Title: rpsQ – Small ribosomal subunit protein uS17, Helicobacter pylori

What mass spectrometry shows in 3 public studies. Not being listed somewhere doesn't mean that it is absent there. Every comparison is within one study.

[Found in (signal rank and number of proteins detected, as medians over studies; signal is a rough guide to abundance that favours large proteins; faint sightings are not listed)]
* cultured cells — rank 250 of 1100 (3 studies, 26 to 340)

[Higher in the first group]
* trypsin shaving vs no trypsin, 10 min, unfixed cells [shaving supernatant of live Helicobacter pylori strain J99 cells]: 8.9-fold (n=4)
* trypsin shaving vs no trypsin, 20 min, unfixed cells [shaving supernatant of live Helicobacter pylori strain J99 cells]: 25-fold (n=4)
* trypsin shaving vs no trypsin, 30 min, unfixed cells [shaving supernatant of live Helicobacter pylori strain J99 cells]: 54-fold (n=4)
* trypsin shaving vs no trypsin, 10 min, PFA-fixed cells [shaving supernatant of live Helicobacter pylori strain J99 cells]: 2.3-fold (n=4)
* trypsin shaving vs no trypsin, 30 min, PFA-fixed cells [shaving supernatant of live Helicobacter pylori strain J99 cells]: 2.4-fold (n=4)